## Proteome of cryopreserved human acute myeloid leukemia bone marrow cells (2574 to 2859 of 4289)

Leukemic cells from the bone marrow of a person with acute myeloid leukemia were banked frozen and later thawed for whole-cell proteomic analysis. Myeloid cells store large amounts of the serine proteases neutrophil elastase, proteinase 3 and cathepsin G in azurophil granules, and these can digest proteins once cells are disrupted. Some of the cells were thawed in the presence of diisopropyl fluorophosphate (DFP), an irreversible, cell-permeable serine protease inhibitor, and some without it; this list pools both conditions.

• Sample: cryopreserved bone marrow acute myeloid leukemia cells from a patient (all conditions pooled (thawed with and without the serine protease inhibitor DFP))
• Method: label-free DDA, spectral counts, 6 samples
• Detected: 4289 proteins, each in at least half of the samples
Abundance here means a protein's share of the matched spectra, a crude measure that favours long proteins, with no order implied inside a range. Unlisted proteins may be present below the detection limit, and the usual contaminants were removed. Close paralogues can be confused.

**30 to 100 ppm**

| gene | protein id | protein name |
| --- | --- | --- |
| AAMP | Q13685 | Angio-associated migratory cell protein |
| ABI1 | Q8IZP0 | Abl interactor 1 |
| ACAD8 | Q9UKU7 | Isobutyryl-CoA dehydrogenase, mitochondrial |
| ACSM3 | Q53FZ2 | Acyl-coenzyme A synthetase ACSM3, mitochondrial |
| ACTR1B | P42025 | Beta-centractin |
| AGFG1 | P52594 | Arf-GAP domain and FG repeat-containing protein 1 |
| ALDH7A1 | P49419 | Alpha-aminoadipic semialdehyde dehydrogenase |
| ALOX5 | P09917 | Polyunsaturated fatty acid 5-lipoxygenase |
| ANAPC7 | Q9UJX3 | Anaphase-promoting complex subunit 7 |
| ANKHD1 | Q8IWZ3 | Ankyrin repeat and KH domain-containing protein 1 |
| APIP | Q96GX9 | Methylthioribulose-1-phosphate dehydratase |
| APOH | P02749 | Beta-2-glycoprotein 1 |
| APOO | Q9BUR5 | MICOS complex subunit MIC26 |
| ARFGAP3 | Q9NP61 | ADP-ribosylation factor GTPase-activating protein 3 |
| ARID3A | Q99856 | AT-rich interactive domain-containing protein 3A |
| ARIH1 | Q9Y4X5 | E3 ubiquitin-protein ligase ARIH1 |
| ARMC10 | Q8N2F6 | Armadillo repeat-containing protein 10 |
| ARMCX3 | Q9UH62 | Armadillo repeat-containing X-linked protein 3 |
| ARPC5L | Q9BPX5 | Actin-related protein 2/3 complex subunit 5-like protein |
| ASF1A | Q9Y294 | Histone chaperone ASF1A |
| ASMTL | O95671 | Probable bifunctional dTTP/UTP pyrophosphatase/methyltransferase protein |
| ATP6AP1 | Q15904 | V-type proton ATPase subunit S1 |
| ATP6V1G1 | O75348 | V-type proton ATPase subunit G 1 |
| BABAM2 | Q9NXR7 | BRISC and BRCA1-A complex member 2 |
| BCAT1 | P54687 | Branched-chain-amino-acid aminotransferase, cytosolic |
| BCL7C | Q8WUZ0 | B-cell CLL/lymphoma 7 protein family member C |
| BCR | P11274 | Breakpoint cluster region protein |
| BET1 | O15155 | BET1 homolog |
| BRCC3 | P46736 | Lys-63-specific deubiquitinase BRCC36 |
| CAST | P20810 | Calpastatin |
| CBFA2T3 | O75081 | Protein CBFA2T3 |
| CCDC51 | Q96ER9 | Mitochondrial potassium channel |
| CCDC6 | Q16204 | Coiled-coil domain-containing protein 6 |
| CCDC93 | Q567U6 | Coiled-coil domain-containing protein 93 |
| CD14 | P08571 | Monocyte differentiation antigen CD14 |
| CDK9 | P50750 | Cyclin-dependent kinase 9 |
| CELF1 | Q92879 | CUGBP Elav-like family member 1 |
| CENPC | Q03188 | Centromere protein C |
| CFD | P00746 | Complement factor D |
| CHCHD5 | Q9BSY4 | Coiled-coil-helix-coiled-coil-helix domain-containing protein 5 |
| CHCHD7 | Q9BUK0 | Coiled-coil-helix-coiled-coil-helix domain-containing protein 7 |
| CHD1L | Q86WJ1 | Chromodomain-helicase-DNA-binding protein 1-like |
| CIR1 | Q86X95 | Corepressor interacting with RBPJ 1 |
| CLTB | P09497 | Clathrin light chain B |
| COA3 | Q9Y2R0 | Cytochrome c oxidase assembly factor 3 homolog, mitochondrial |
| COASY | Q13057 | Bifunctional coenzyme A synthase |
| COIL | P38432 | Coilin |
| COPS8 | Q99627 | COP9 signalosome complex subunit 8 |
| COX6C | P09669 | Cytochrome c oxidase subunit 6C |
| CPSF4 | O95639 | Cleavage and polyadenylation specificity factor subunit 4 |
| CT45A10 | P0DMU9 | Cancer/testis antigen family 45 member A10 |
| CTBP2 | P56545 | C-terminal-binding protein 2 |
| CUSTOS | Q96C57 | Protein CUSTOS |
| CUX1 | P39880 | Homeobox protein cut-like 1 |
| CYB5A | P00167 | Cytochrome b5 |
| DAP | P51397 | Death-associated protein 1 |
| DCTN4 | Q9UJW0 | Dynactin subunit 4 |
| DDX52 | Q9Y2R4 | Probable ATP-dependent RNA helicase DDX52 |
| DENR | O43583 | Density-regulated protein |
| DGLUCY | Q7Z3D6 | D-glutamate cyclase, mitochondrial |
| DHX36 | Q9H2U1 | ATP-dependent DNA/RNA helicase DHX36 |
| DHX8 | Q14562 | ATP-dependent RNA helicase DHX8 |
| DNAJC19 | Q96DA6 | Mitochondrial import inner membrane translocase subunit TIM14 |
| DOK3 | Q7L591 | Docking protein 3 |
| E9PSI1 | E9PSI1 | Transmembrane 9 superfamily member |
| EDC3 | Q96F86 | Enhancer of mRNA-decapping protein 3 |
| EHBP1L1 | Q8N3D4 | EH domain-binding protein 1-like protein 1 |
| EHD4 | Q9H223 | EH domain-containing protein 4 |
| EIF1 | P41567 | Eukaryotic translation initiation factor 1 |
| EIF4EBP1 | Q13541 | Eukaryotic translation initiation factor 4E-binding protein 1 |
| ELOA | Q14241 | Elongin-A |
| ELP1 | O95163 | Elongator complex protein 1 |
| EMC3 | Q9P0I2 | ER membrane protein complex subunit 3 |
| EMC8 | O43402 | ER membrane protein complex subunit 8 |
| EML2 | O95834 | Echinoderm microtubule-associated protein-like 2 |
| ENDOG | Q14249 | Endonuclease G, mitochondrial |
| ENY2 | Q9NPA8 | Transcription and mRNA export factor ENY2 |
| EP400 | Q96L91 | E1A-binding protein p400 |
| EPPK1 | P58107 | Epiplakin |
| ERCC3 | P19447 | General transcription and DNA repair factor IIH helicase/translocase subunit XPB |
| ESF1 | Q9H501 | ESF1 homolog |
| EXOC2 | Q96KP1 | Exocyst complex component 2 |
| FADS1 | O60427 | Acyl-CoA (8-3)-desaturase |
| FAM114A2 | Q9NRY5 | Protein FAM114A2 |
| FES | P07332 | Tyrosine-protein kinase Fes/Fps |
| FGFR1OP2 | Q9NVK5 | FGFR1 oncogene partner 2 |
| FGR | P09769 | Tyrosine-protein kinase Fgr |
| FLI1 | Q01543 | Friend leukemia integration 1 transcription factor |
| FN3KRP | Q9HA64 | Ketosamine-3-kinase |
| FNTA | P49354 | Protein farnesyltransferase/geranylgeranyltransferase type-1 subunit alpha |
| FOXK1 | P85037 | Forkhead box protein K1 |
| FOXRED1 | Q96CU9 | FAD-dependent oxidoreductase domain-containing protein 1 |
| FXR2 | P51116 | RNA-binding protein FXR2 |
| GABPA | Q06546 | GA-binding protein alpha chain |
| GAK | O14976 | Cyclin-G-associated kinase |
| GALNS | P34059 | N-acetylgalactosamine-6-sulfatase |
| GATM | P50440 | Glycine amidinotransferase, mitochondrial |
| GK | P32189 | Glycerol kinase |
| GLA | P06280 | Alpha-galactosidase A |
| GLE1 | Q53GS7 | mRNA export factor GLE1 |
| GMPPA | Q96IJ6 | Mannose-1-phosphate guanylyltransferase regulatory subunit alpha |
| GNB4 | Q9HAV0 | Guanine nucleotide-binding protein subunit beta-4 |
| GNPDA1 | P46926 | Glucosamine-6-phosphate deaminase 1 |
| GOSR2 | O14653 | Golgi SNAP receptor complex member 2 |
| GTF2H1 | P32780 | General transcription factor IIH subunit 1 |
| GTF3C3 | Q9Y5Q9 | General transcription factor 3C polypeptide 3 |
| H2AC11/H2AC12/H2AC14 | P0C0S8 | Histone H2A type 1 |
| HARS2 | P49590 | Histidine--tRNA ligase, mitochondrial |
| HDDC2 | Q7Z4H3 | 5'-deoxynucleotidase HDDC2 |
| HDHD3 | Q9BSH5 | Haloacid dehalogenase-like hydrolase domain-containing protein 3 |
| HEBP2 | Q9Y5Z4 | Heme-binding protein 2 |
| HEXIM1 | O94992 | Protein HEXIM1 |
| HIRA | P54198 | Protein HIRA |
| HLA-DMB | P28068 | HLA class II histocompatibility antigen, DM beta chain |
| HS2ST1 | Q7LGA3 | Heparan sulfate 2-O-sulfotransferase 1 |
| HSD17B8 | Q92506 | (3R)-3-hydroxyacyl-CoA dehydrogenase |
| HSPA13 | P48723 | Heat shock 70 kDa protein 13 |
| IDUA | P35475 | Alpha-L-iduronidase |
| IL1RAP | Q9NPH3 | Interleukin-1 receptor accessory protein |
| INPP5K | Q9BT40 | Inositol polyphosphate 5-phosphatase K |
| INTS11 | Q5TA45 | Integrator complex subunit 11 |
| INTS4 | Q96HW7 | Integrator complex subunit 4 |
| IRAG2 | Q12912 | Inositol 1,4,5-triphosphate receptor associated 2 |
| ISOC1 | Q96CN7 | Isochorismatase domain-containing protein 1 |
| IST1 | P53990 | IST1 homolog |
| K7EQG2 | K7EQG2 | Uncharacterized protein |
| KIF4A | O95239 | Chromosome-associated kinesin KIF4A |
| L2HGDH | Q9H9P8 | L-2-hydroxyglutarate dehydrogenase, mitochondrial |
| LAIR1 | Q6GTX8 | Leukocyte-associated immunoglobulin-like receptor 1 |
| LCP2 | Q13094 | Lymphocyte cytosolic protein 2 |
| LIMA1 | Q9UHB6 | LIM domain and actin-binding protein 1 |
| LPCAT3 | Q6P1A2 | Lysophospholipid acyltransferase 5 |
| LRCH4 | O75427 | Leucine-rich repeat and calponin homology domain-containing protein 4 |
| LRRC40 | Q9H9A6 | Leucine-rich repeat-containing protein 40 |
| LSG1 | Q9H089 | Large subunit GTPase 1 homolog |
| LSM1 | O15116 | U6 snRNA-associated Sm-like protein LSm1 |
| LUC7L | Q9NQ29 | Putative RNA-binding protein Luc7-like 1 |
| MAD2L1 | Q13257 | Mitotic spindle assembly checkpoint protein MAD2A |
| MCMBP | Q9BTE3 | Mini-chromosome maintenance complex-binding protein |
| MED1 | Q15648 | Mediator of RNA polymerase II transcription subunit 1 |
| MED15 | Q96RN5 | Mediator of RNA polymerase II transcription subunit 15 |
| MRPL17 | Q9NRX2 | Large ribosomal subunit protein bL17m |
| MRPL53 | Q96EL3 | Large ribosomal subunit protein mL53 |
| MRPL9 | Q9BYD2 | Large ribosomal subunit protein bL9m |
| MRPS14 | O60783 | Small ribosomal subunit protein uS14m |
| MRPS21 | P82921 | Small ribosomal subunit protein bS21m |
| MSI2 | Q96DH6 | RNA-binding protein Musashi homolog 2 |
| MSRB2 | Q9Y3D2 | Methionine-R-sulfoxide reductase B2, mitochondrial |
| MTPAP | Q9NVV4 | Poly(A) RNA polymerase, mitochondrial |
| MYCBP2 | O75592 | E3 ubiquitin-protein ligase MYCBP2 |
| NAGA | P17050 | Alpha-N-acetylgalactosaminidase |
| NCAPG | Q9BPX3 | Condensin complex subunit 3 |
| NCEH1 | Q6PIU2 | Neutral cholesterol ester hydrolase 1 |
| NDRG1 | Q92597 | Protein NDRG1 |
| NDUFB1 | O75438 | NADH dehydrogenase [ubiquinone] 1 beta subcomplex subunit 1 |
| NDUFB3 | O43676 | NADH dehydrogenase [ubiquinone] 1 beta subcomplex subunit 3 |
| NDUFB5 | O43674 | NADH dehydrogenase [ubiquinone] 1 beta subcomplex subunit 5, mitochondrial |
| NECAP2 | Q9NVZ3 | Adaptin ear-binding coat-associated protein 2 |
| NEDD8 | Q15843 | Ubiquitin-like protein NEDD8 |
| NFU1 | Q9UMS0 | NFU1 iron-sulfur cluster scaffold homolog, mitochondrial |
| NIBAN2 | Q96TA1 | Protein Niban 2 |
| NIF3L1 | Q9GZT8 | NIF3-like protein 1 |
| NOM1 | Q5C9Z4 | Nucleolar MIF4G domain-containing protein 1 |
| NOP14 | P78316 | Nucleolar protein 14 |
| NOP9 | Q86U38 | Nucleolar protein 9 |
| NRBP1 | Q9UHY1 | Nuclear receptor-binding protein |
| NSUN4 | Q96CB9 | 5-cytosine rRNA methyltransferase NSUN4 |
| NT5DC1 | Q5TFE4 | 5'-nucleotidase domain-containing protein 1 |
| NUBP2 | Q9Y5Y2 | Cytosolic Fe-S cluster assembly factor NUBP2 |
| NUDT2 | P50583 | Bis(5'-nucleosyl)-tetraphosphatase [asymmetrical] |
| NUFIP2 | Q7Z417 | FMR1-interacting protein NUFIP2 |
| NUP42 | O15504 | Nucleoporin NUP42 |
| OGA | O60502 | Protein O-GlcNAcase |
| ORC2 | Q13416 | Origin recognition complex subunit 2 |
| ORC3 | Q9UBD5 | Origin recognition complex subunit 3 |
| OS9 | Q13438 | Protein OS-9 |
| OXA1L | Q15070 | Mitochondrial inner membrane protein OXA1L |
| P2RX4 | Q99571 | P2X purinoceptor 4 |
| PAXX | Q9BUH6 | Protein PAXX |
| PCCB | P05166 | Propionyl-CoA carboxylase beta chain, mitochondrial |
| PCYT2 | Q99447 | Ethanolamine-phosphate cytidylyltransferase |
| PDAP1 | Q13442 | 28 kDa heat- and acid-stable phosphoprotein |
| PDK1 | Q15118 | [Pyruvate dehydrogenase (acetyl-transferring)] kinase isozyme 1, mitochondrial |
| PDK3 | Q15120 | [Pyruvate dehydrogenase (acetyl-transferring)] kinase isozyme 3, mitochondrial |
| PDLIM7 | Q9NR12 | PDZ and LIM domain protein 7 |
| PGM3 | O95394 | Phosphoacetylglucosamine mutase |
| PHC2 | Q8IXK0 | Polyhomeotic-like protein 2 |
| PIK3R1 | P27986 | Phosphatidylinositol 3-kinase regulatory subunit alpha |
| PIN4 | Q9Y237 | Peptidyl-prolyl cis-trans isomerase NIMA-interacting 4 |
| PLCB2 | Q00722 | 1-phosphatidylinositol 4,5-bisphosphate phosphodiesterase beta-2 |
| PMVK | Q15126 | Phosphomevalonate kinase |
| PNO1 | Q9NRX1 | RNA-binding protein PNO1 |
| POGLUT1 | Q8NBL1 | Protein O-glucosyltransferase 1 |
| POLR1G | O15446 | DNA-directed RNA polymerase I subunit RPA34 |
| POLR3B | Q9NW08 | DNA-directed RNA polymerase III subunit RPC2 |
| PPM1B | O75688 | Protein phosphatase 1B |
| PPP2R5D | Q14738 | Serine/threonine-protein phosphatase 2A 56 kDa regulatory subunit delta isoform |
| PPP6C | O00743 | Serine/threonine-protein phosphatase 6 catalytic subunit |
| PREX1 | Q8TCU6 | Phosphatidylinositol 3,4,5-trisphosphate-dependent Rac exchanger 1 protein |
| PRKAG1 | P54619 | 5'-AMP-activated protein kinase subunit gamma-1 |
| PRPS2 | P11908 | Ribose-phosphate pyrophosphokinase 2 |
| PRRC1 | Q96M27 | Protein PRRC1 |
| PSME3IP1 | Q9GZU8 | PSME3-interacting protein |
| RAB35 | Q15286 | Ras-related protein Rab-35 |
| RAB3GAP1 | Q15042 | Rab3 GTPase-activating protein catalytic subunit |
| RANBP9 | Q96S59 | Ran-binding protein 9 |
| RASGRP2 | Q7LDG7 | RAS guanyl-releasing protein 2 |
| RBMX2 | Q9Y388 | RNA-binding motif protein, X-linked 2 |
| RDH14 | Q9HBH5 | Retinol dehydrogenase 14 |
| RELA | Q04206 | Transcription factor p65 |
| RNASEH2C | Q8TDP1 | Ribonuclease H2 subunit C |
| RNF40 | O75150 | E3 ubiquitin-protein ligase BRE1B |
| RNMT | O43148 | mRNA cap guanine-N(7) methyltransferase |
| ROCK1 | Q13464 | Rho-associated protein kinase 1 |
| RPL34 | P49207 | Large ribosomal subunit protein eL34 |
| RPL36A | P83881 | Large ribosomal subunit protein eL42 |
| RPL39/RPL39P5 | P62891 | Large ribosomal subunit protein eL39 |
| RRM2 | P31350 | Ribonucleoside-diphosphate reductase subunit M2 |
| RRP8 | O43159 | Ribosomal RNA-processing protein 8 |
| S100A12 | P80511 | Protein S100-A12 |
| SAR1B | Q9Y6B6 | Small COPII coat GTPase SAR1B |
| SBDS | Q9Y3A5 | Ribosome maturation protein SBDS |
| SDHC | Q99643 | Succinate dehydrogenase cytochrome b560 subunit, mitochondrial |
| SGPL1 | O95470 | Sphingosine-1-phosphate lyase 1 |
| SH3GL1 | Q99961 | Endophilin-A2 |
| SLC16A1 | P53985 | Monocarboxylate transporter 1 |
| SLC2A1 | P11166 | Solute carrier family 2, facilitated glucose transporter member 1 |
| SLC39A11 | Q8N1S5 | Zinc transporter ZIP11 |
| SLC39A7 | Q92504 | Zinc transporter SLC39A7 |
| SNAPIN | O95295 | SNARE-associated protein Snapin |
| SNRNP27 | Q8WVK2 | U4/U6.U5 small nuclear ribonucleoprotein 27 kDa protein |
| SNX12 | Q9UMY4 | Sorting nexin-12 |
| SNX27 | Q96L92 | Sorting nexin-27 |
| SPART | Q8N0X7 | Spartin |
| SPCS1 | Q9Y6A9 | Signal peptidase complex subunit 1 |
| SPCS3 | P61009 | Signal peptidase complex subunit 3 |
| SRBD1 | Q8N5C6 | S1 RNA-binding domain-containing protein 1 |
| STRIP1 | Q5VSL9 | Striatin-interacting protein 1 |
| STRN3 | Q13033 | Striatin-3 |
| SUGP1 | Q8IWZ8 | SURP and G-patch domain-containing protein 1 |
| SUMO1 | P63165 | Small ubiquitin-related modifier 1 |
| SWAP70 | Q9UH65 | Switch-associated protein 70 |
| TBC1D5 | Q92609 | TBC1 domain family member 5 |
| TBCD | Q9BTW9 | Tubulin-specific chaperone D |
| THUMPD3 | Q9BV44 | tRNA (guanine(6)-N(2))-methyltransferase THUMP3 |
| TIMM17B | O60830 | Mitochondrial import inner membrane translocase subunit Tim17-B |
| TIMM8B | Q9Y5J9 | Mitochondrial import inner membrane translocase subunit Tim8 B |
| TIPRL | O75663 | TIP41-like protein |
| TLR2 | O60603 | Toll-like receptor 2 |
| TMED1 | Q13445 | Transmembrane emp24 domain-containing protein 1 |
| TMED3 | Q9Y3Q3 | Transmembrane emp24 domain-containing protein 3 |
| TMED4 | Q7Z7H5 | Transmembrane emp24 domain-containing protein 4 |
| TMEM109 | Q9BVC6 | Voltage-gated monoatomic cation channel TMEM109 |
| TMUB1 | Q9BVT8 | Transmembrane and ubiquitin-like domain-containing protein 1 |
| TMX4 | Q9H1E5 | Thioredoxin-related transmembrane protein 4 |
| TOE1 | Q96GM8 | Target of EGR1 protein 1 |
| TOLLIP | Q9H0E2 | Toll-interacting protein |
| TOM1 | O60784 | Target of Myb1 membrane trafficking protein |
| TPX2 | Q9ULW0 | Targeting protein for Xklp2 |
| TRAM1 | Q15629 | Translocating chain-associated membrane protein 1 |
| TRPV2 | Q9Y5S1 | Transient receptor potential cation channel subfamily V member 2 |
| TSTD1 | Q8NFU3 | Thiosulfate:glutathione sulfurtransferase |
| TTC27 | Q6P3X3 | Tetratricopeptide repeat protein 27 |
| TYROBP | O43914 | TYRO protein tyrosine kinase-binding protein |
| UBAC1 | Q9BSL1 | Ubiquitin-associated domain-containing protein 1 |
| UBE2V2 | Q15819 | Ubiquitin-conjugating enzyme E2 variant 2 |
| UFM1 | P61960 | Ubiquitin-fold modifier 1 |
| UNC45A | Q9H3U1 | Protein unc-45 homolog A |
| UNC93B1 | Q9H1C4 | Protein unc-93 homolog B1 |
| USF1 | P22415 | Upstream stimulatory factor 1 |
| VAMP2 | P63027 | Vesicle-associated membrane protein 2 |
| VEZF1 | Q14119 | Vascular endothelial zinc finger 1 |
| VPS25 | Q9BRG1 | Vacuolar protein-sorting-associated protein 25 |
| VPS45 | Q9NRW7 | Vacuolar protein sorting-associated protein 45 |
| VRK3 | Q8IV63 | Serine/threonine-protein kinase VRK3 |
| WARS2 | Q9UGM6 | Tryptophan--tRNA ligase, mitochondrial |
| WDR26 | Q9H7D7 | WD repeat-containing protein 26 |
| WDR48 | Q8TAF3 | WD repeat-containing protein 48 |
| WDR55 | Q9H6Y2 | WD repeat-containing protein 55 |
| WDR70 | Q9NW82 | WD repeat-containing protein 70 |
| WDR89 | Q96FK6 | WD repeat-containing protein 89 |
| WIZ | O95785 | Protein Wiz |
| YME1L1 | Q96TA2 | ATP-dependent zinc metalloprotease YME1L1 |
| YTHDF3 | Q7Z739 | YTH domain-containing family protein 3 |
| ZNF24 | P17028 | Zinc finger protein 24 |
| ZNF592 | Q92610 | Zinc finger protein 592 |